## Caenorhabditis elegans CELE_F17A9.5 (NADH:flavin oxidoreductase/NADH oxidase N-terminal domain-containing protein)

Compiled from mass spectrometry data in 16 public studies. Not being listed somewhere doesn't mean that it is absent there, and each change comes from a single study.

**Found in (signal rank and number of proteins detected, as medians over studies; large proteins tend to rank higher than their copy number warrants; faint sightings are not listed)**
larva	rank 1500 of 3300 (1 study)
whole organism	rank 2000 of 4500 (5 studies, 2000 to 2200)
whole animal	rank 2100 of 4700 (4 studies, 1100 to 2400)
whole body	rank 2200 of 5100 (3 studies, 680 to 2700)
young adult	rank 2500 of 5200 (2 studies, 1900 to 3100)

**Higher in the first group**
whole daf-2(e1370) mutant Caenorhabditis elegans larvae; L3 larvae (exiting dauer) vs dauer larvae: 10-fold (n=3)
1-day-old adult Caenorhabditis elegans wild-type worms; cisplatin (300 ug/ml, 6 h) vs untreated: 1.7-fold (n=4)

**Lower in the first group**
insoluble protein aggregates from Caenorhabditis elegans; day 6 vs day 0, wild type: 3.4-fold (n=3)
whole Caenorhabditis elegans worms; ufd-3 mutant vs wild type: 1.7-fold (n=3)
whole adult Caenorhabditis elegans worms fed E. coli HT115; ncl-1 RNAi vs control RNAi at adult day 2: 1.5-fold (n=5)
whole adult Caenorhabditis elegans worms fed E. coli HT115; ncl-1 RNAi vs control RNAi at adult day 12: 1.5-fold (n=5)
whole adult Caenorhabditis elegans worms fed E. coli HT115; adult day 12 vs adult day 2, both control RNAi: 1.8-fold (n=5)